**Chlamydomonas reinhardtii 3-oxoacyl-[acyl-carrier-protein] reductase (CHLRE_03g172000v5)**

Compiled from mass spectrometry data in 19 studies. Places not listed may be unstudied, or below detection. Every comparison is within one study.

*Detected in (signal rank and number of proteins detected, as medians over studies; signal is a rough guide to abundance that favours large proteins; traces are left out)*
cultured cells: no. 310 of 2300 (15 studies, middle half 180 to 360)

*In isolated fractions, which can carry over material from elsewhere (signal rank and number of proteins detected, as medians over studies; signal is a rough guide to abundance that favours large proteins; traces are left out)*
cultured cells, thylakoids: no. 310 of 2200 (1 study)
cultured cells, extracellular vesicles: no. 400 of 1400 (1 study)

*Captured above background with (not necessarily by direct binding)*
HA-tagged uS3 pull-down (chloramphenicol) vs wild-type untagged control pull-down — anti-HA pull-downs from Chlamydomonas reinhardtii cells — 8.1-fold (n=3)
uL5c-HA pull-down vs untagged control, both after 15 min at 40 °C — anti-HA pull-downs of plastid ribosomes (uL5c-HA) from Chlamydomonas reinhardtii CC-1690 cells vs anti-HA pull-downs from Chlamydomonas reinhardtii CC-1690 cells without HA-tagged protein — 4.4-fold (n=3)